Title: Homo sapiens CA3 (Carbonic anhydrase 3)

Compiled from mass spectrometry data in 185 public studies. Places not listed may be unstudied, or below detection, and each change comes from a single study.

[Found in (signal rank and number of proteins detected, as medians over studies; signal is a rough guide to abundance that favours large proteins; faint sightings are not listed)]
type 1 skeletal muscle fibers — rank 6 of 1900 (1 study)
soleus muscle — rank 10 of 4700 (2 studies, 9 to 10)
skeletal muscle — rank 9 of 2100 (17 studies, middle half 5 to 16)
type 2 skeletal muscle fibers — rank 11 of 1900 (1 study)
anus — rank 14 of 2600 (1 study)
skeletal muscle fibers — rank 18 of 2200 (7 studies, 13 to 300)
muscle-tendon tissue — rank 32 of 3000 (1 study)
skeletal muscle interstitial fluid — rank 17 of 380 (1 study)
pelvis — rank 100 of 5400 (1 study)
carotid artery — rank 36 of 280 (1 study)
blood — rank 110 of 950 (3 studies, 86 to 210)
red blood cells — rank 77 of 480 (8 studies, middle half 59 to 97)
reticulocytes — rank 130 of 1200 (1 study)
skull bone marrow — rank 280 of 4300 (1 study)
Huh7 xenograft tumor (Homo sapiens with Mus musculus) — rank 310 of 4400 (1 study)
outer annulus fibrosus — rank 190 of 1500 (1 study)
mature scar — rank 180 of 1400 (1 study)
interventricular septum — rank 360 of 5400 (1 study)
vertebra — rank 380 of 5700 (1 study)
thyroid — rank 230 of 1900 (1 study)
pelvis bone marrow — rank 400 of 5500 (1 study)
surgical drain fluid — rank 250 of 1700 (1 study)
lymph node perfusate — rank 240 of 1500 (1 study)
skull — rank 420 of 4200 (2 studies, 380 to 450)
drain fluid — rank 250 of 1500 (1 study)
femoral artery — rank 420 of 3600 (1 study)
thrombus — rank 290 of 1800 (2 studies, 230 to 360)
mitral valve — rank 410 of 3000 (1 study)
bone marrow reticulocytes — rank 320 of 1700 (1 study)
epithelium overlying fibroblastic foci — rank 390 of 2500 (1 study)
mural thrombus — rank 330 of 1700 (1 study)
occipital artery — rank 510 of 4200 (1 study)
aortic valve — rank 500 of 3800 (1 study)
vertebra bone marrow — rank 600 of 5400 (1 study)
thoracic aorta — rank 680 of 6800 (1 study)
inner annulus fibrosus — rank 260 of 970 (1 study)
infected red blood cells (Plasmodium falciparum with Homo sapiens) — rank 370 of 1900 (1 study)
Merkel cell carcinoma xenograft tumor (Homo sapiens with Mus musculus) — rank 900 of 11000 (1 study)
nucleus pulposus — rank 260 of 830 (1 study)
HEL cells — rank 670 of 5500 (1 study)
lung — rank 520 of 3200 (8 studies, middle half 440 to 720)
vertebral bone marrow — rank 250 of 760 (1 study)
HEL92.1.7 cells — rank 730 of 5800 (1 study)
intervertebral disc — rank 370 of 1400 (1 study)
sural nerve — rank 310 of 920 (1 study)
aqueous humor — rank 320 of 940 (4 studies, 160 to 440)
NP/inner annulus fibrosus — rank 330 of 990 (1 study)
stratum corneum — rank 630 of 3500 (1 study)
fibroblastic foci — rank 560 of 2700 (1 study)
kidney perfusate — rank 200 of 310 (1 study)
anterior lens capsule — rank 940 of 5500 (1 study)
glioblastoma — rank 900 of 4300 (2 studies, 300 to 1500)
visceral adipose tissue — rank 680 of 2300 (3 studies, 120 to 1200)
bile — rank 650 of 2000 (2 studies, 220 to 1100)
iPSC-derived myoblasts — rank 1100 of 5700 (1 study)
oral squamous cell carcinoma — rank 1000 of 4600 (1 study)
left ventricle myocardium — rank 840 of 2800 (1 study)
myocardium — rank 890 of 2800 (1 study)
meninges — rank 880 of 2800 (2 studies, 320 to 1400)
subcutaneous adipose tissue — rank 940 of 3100 (4 studies, 120 to 1400)
wound fluid — rank 470 of 750 (1 study)
breast — rank 1200 of 5000 (2 studies, 1200 to 1300)
blood plasma — rank 510 of 840 (1 study)
MO3.13 cells — rank 980 of 3200 (1 study)
retina — rank 1200 of 4100 (2 studies, 1100 to 1200)
gingival crevicular fluid — rank 560 of 880 (1 study)
trigeminal ganglion — rank 970 of 2300 (1 study)
infrarenal aorta — rank 990 of 2300 (1 study)
heart — rank 1400 of 4300 (2 studies, 840 to 1900)
left ventricle — rank 1500 of 5000 (3 studies, 820 to 2300)
pleura — rank 1600 of 5500 (1 study)
intervertebral disc (Homo sapiens with Mycobacterium tuberculosis) — rank 830 of 1400 (1 study)
head and neck squamous cell carcinoma tumor — rank 2200 of 9200 (1 study)
carotid atherosclerotic plaque — rank 1500 of 4400 (1 study)
temporal artery — rank 1500 of 4200 (1 study)
sonicate fluid — rank 980 of 1900 (2 studies, 200 to 1800)
medulloblastoma — rank 2100 of 8200 (1 study)
medulloblastoma tumor — rank 2100 of 8300 (1 study)
olfactory mucosa — rank 1400 of 3300 (1 study)
teratoma — rank 1400 of 3400 (1 study)
left atrium — rank 1900 of 5300 (1 study)
pancreatic duct-like organoids — rank 1800 of 4200 (1 study)
lung tumor — rank 2100 of 5700 (4 studies, 1800 to 2700)
right atrium — rank 2100 of 5200 (2 studies, 1100 to 3000)
metastatic tumor — rank 1300 of 2100 (1 study)
urinary bladder — rank 1900 of 4600 (1 study)
heart left ventricle — rank 2200 of 5500 (3 studies, 1100 to 2500)
skin — rank 2100 of 4700 (3 studies, 2000 to 3100)
SNU-387 cells — rank 2600 of 6300 (2 studies, 420 to 4700)
iPSC-derived astrocytes (Homo sapiens with JC polyomavirus) — rank 2900 of 7600 (1 study)
ovarian tumor — rank 3200 of 8900 (1 study)
gingival crevicular fluid (Homo sapiens with microbial community) — rank 1700 of 2500 (1 study)
peripheral blood mononuclear cells — rank 2800 of 6300 (1 study)
right ventricle myocardium — rank 1800 of 2600 (1 study)
stem cell-derived cardiomyocyte aggregates — rank 2200 of 4000 (1 study)
liver — rank 2800 of 6100 (5 studies, 400 to 4000)
DAOY cells — rank 3000 of 7000 (1 study)
metastatic pancreatic ductal adenocarcinoma tumor — rank 3100 of 7000 (1 study)
melanoma — rank 3000 of 6100 (2 studies, 1800 to 4200)
honeycomb cyst airway — rank 2300 of 3500 (1 study)
Ewing sarcoma xenograft tumors (Homo sapiens with Mus musculus) — rank 2900 of 5600 (1 study)
frontal cortex — rank 3000 of 5500 (2 studies, 2100 to 3900)
right atrial appendage — rank 2700 of 3900 (1 study)
colon — rank 2900 of 4400 (1 study)
rectal cancer — rank 2700 of 4000 (1 study)
thyroid gland — rank 2800 of 4100 (2 studies, 2700 to 2900)
cerebral organoids — rank 3700 of 6800 (2 studies, 3300 to 4100)
luminal progenitor cells — rank 3600 of 5800 (1 study)
cultured adipocytes — rank 3800 of 6000 (1 study)
liver metastasis — rank 4200 of 7000 (1 study)
THP-1 cells — rank 4100 of 6200 (1 study)
colorectal tumor — rank 5300 of 10000 (1 study)
embryoid bodies — rank 4500 of 7200 (1 study)
iPSC-derived cardiac cells — rank 4600 of 6800 (1 study)
induced pluripotent stem cells — rank 5900 of 9600 (1 study)
embryonic stem cells — rank 6000 of 9300 (2 studies, 5800 to 6200)
lentoid bodies — rank 5900 of 8700 (1 study)
foreskin fibroblasts — rank 6200 of 9000 (1 study)

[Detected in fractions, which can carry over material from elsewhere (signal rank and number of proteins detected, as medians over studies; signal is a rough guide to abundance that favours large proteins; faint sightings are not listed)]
skeletal muscle, mitochondria-enriched fraction — rank 66 of 1100 (1 study)
blood, depleted of abundant proteins — rank 60 of 710 (1 study)
MRC-5 cells, extracellular vesicles — rank 72 of 830 (1 study)
hemodialysis filter membrane eluate, eluate — rank 170 of 1000 (1 study)
retina, lysis buffer extract — rank 480 of 4400 (1 study)
blood serum, depleted of abundant proteins — rank 290 of 1200 (1 study)
A549 cells, late endosomes (Homo sapiens with Influenza A virus) — rank 820 of 7200 (1 study)
neuroblastoma xenograft, plasma membrane — rank 890 of 4400 (1 study)
lung, soluble fraction — rank 670 of 2300 (1 study)
retina, RIPA buffer extract — rank 1100 of 4600 (1 study)

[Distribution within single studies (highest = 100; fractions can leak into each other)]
HCC38 cells 100, HCC1143 cells 17, HCC1419 cells 15, MDA-MB-157 cells 12, down to SUM149PT cells 9
embryoid bodies 100, foreskin fibroblasts 47, embryonic stem cells 41
embryoid bodies 100, foreskin fibroblasts 39, embryonic stem cells 30
pelvis 100, skull 36, vertebra 34

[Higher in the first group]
migrasomes purified from human 786-O renal carcinoma cells; ITM2B knockdown vs control: 1.8-fold (n=3)
human Caki-1 clear cell renal carcinoma cells; ERRα shRNA knockdown vs control shRNA: 10-fold (n=3)
cerebrospinal fluid from human donors; 0.1% blood spike-in vs no blood: 2.2-fold (n=4)
cerebrospinal fluid from human donors; 1% blood spike-in vs no blood: 14-fold (n=4)
cerebrospinal fluid from human patients; subarachnoid hemorrhage vs control: 1.9-fold (n=4)
adipocytes differentiated in culture from stromal vascular fraction cells of human subcutaneous adipose tissue; rosiglitazone vs solvent control: 31-fold (n=7)
embryoid bodies differentiated from human hi12 iPSCs vs human hi12 induced pluripotent stem cells; embryoid bodies vs iPSCs: 3-fold (n=3)
embryoid bodies differentiated from human H9 embryonic stem cells vs human H9 embryonic stem cells; embryoid body differentiation vs undifferentiated stem cells: 2.4-fold (n=3)
embryoid bodies differentiated from human HS980 embryonic stem cells vs human HS980 embryonic stem cells; embryoid body differentiation vs undifferentiated stem cells: 3.3-fold (n=3)
patient-derived GNS166 glioma stem cells cultured as adherent neural stem cell cultures; 5 µM FRB44 vs untreated: 6.8-fold (n=4)
patient-derived GNS166 glioma stem cells cultured as adherent neural stem cell cultures; 5 µM FRB56 vs untreated: 6.3-fold (n=4)
human hiPSC-derived Ngn2-induced neurons vs human hiPSCs; Ngn2-induced neurons (18 days) vs hiPSCs: 4-fold (n=2)
H9 human embryonic stem cells differentiating into induced neurons by NGN2 induction; day 1 vs day 0 of neuronal differentiation: 1.7-fold (n=2)
H9 human embryonic stem cells differentiating into induced neurons by NGN2 induction; day 2 vs day 0 of neuronal differentiation: 2.7-fold (n=2)
H9 human embryonic stem cells differentiating into induced neurons by NGN2 induction; day 4 vs day 0 of neuronal differentiation: 3.9-fold (n=2)
H9 human embryonic stem cells differentiating into induced neurons by NGN2 induction; day 6 vs day 0 of neuronal differentiation: 3-fold (n=2); this study has 3 more such comparisons
human induced pluripotent stem cells differentiated into keratinocytes in culture; day 17 of differentiation vs day 0: 35-fold (n=5)
human KOLF2.1J iPSCs differentiated into neurons in culture; day 3 of neuronal differentiation vs undifferentiated iPSCs: 1.5-fold (n=5)
human K562 chronic myeloid leukemia cells and their imatinib-resistant derivative ImR; imatinib-resistant ImR vs parental K562, both drug-free: 3.6-fold (n=4)
primary human myotubes differentiated in culture from skeletal muscle myoblasts in serum-free medium; IGF1 supplementation vs none, day 5 of differentiation: 3.3-fold (n=4)
primary human myotubes differentiated in culture from skeletal muscle myoblasts in serum-free medium; IGF1 supplementation vs none, day 7 of differentiation: 4-fold (n=4)
primary human myotubes differentiated in culture from skeletal muscle myoblasts in serum-free medium; IGF1 supplementation vs none, day 8 of differentiation: 4.5-fold (n=4)
primary human myotubes differentiated in culture from skeletal muscle myoblasts in serum-free medium; IGF1 supplementation vs none, day 9 of differentiation: 6.7-fold (n=4); this study has 2 more such comparisons
right ventricular myocardium of human hearts; HFrEF without right ventricular dysfunction vs non-failing donor hearts: 3.5-fold (n=10)
right ventricular myocardium of human hearts; HFrEF with right ventricular dysfunction vs non-failing donor hearts: 5.4-fold (n=10)
full-thickness skin biopsies from leg wounds of healthy older adults; 2 days after wounding vs 1 day after wounding: 2.9-fold (n=14)
full-thickness skin biopsies from leg wounds of healthy older adults; 7 days after wounding vs 1 day after wounding: 1.9-fold (n=14)
tissue-engineered human veins; reconditioning with whole blood vs decellularized: 4.4-fold (n=15)

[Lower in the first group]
adrenal gland tissue from children; adrenocortical tumour vs normal adrenal tissue: 4.1-fold (n=32)
human bone marrow reticulocytes vs human circulating reticulocytes isolated from peripheral blood; bone marrow (immature) reticulocytes vs circulating reticulocytes: 2.1-fold (n=4)
surgically resected breast tissue from patients with triple-negative breast cancer; triple-negative breast tumor vs matched adjacent non-tumor tissue: 7.4-fold (n=9)
human induced pluripotent stem cells differentiated into keratinocytes in culture; passage 0 vs day 17 of differentiation: 23-fold (n=5)
lung tissue of non-small cell lung cancer patients; lung tumor vs normal tumor-adjacent tissue: 3.7-fold (n=25)
early-stage non-small cell lung cancer tumours; large cell carcinoma vs adenocarcinoma: 1.7-fold (n=22)
human MO3.13 oligodendroglial cell line; PMA (96 h) vs untreated: 1.6-fold (n=3)
visceral abdominal adipose tissue of adults; severe obesity vs non-obese controls: 2.2-fold (n=16)

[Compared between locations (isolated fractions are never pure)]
Homo sapiens A549 cells; late vs early endosomes, infected without amphotericin B: 5.4-fold higher (n=3)
guanidine-HCl extracts of thoracic aortic aneurysm tissue from patients; heparin cation exchange peak vs protein extract: 3.1-fold lower (n=4)
Homo sapiens; red blood cells vs dermal interstitial fluid: 47-fold higher (n=5)
Homo sapiens; skull vs pelvis: 2.8-fold lower (n=15)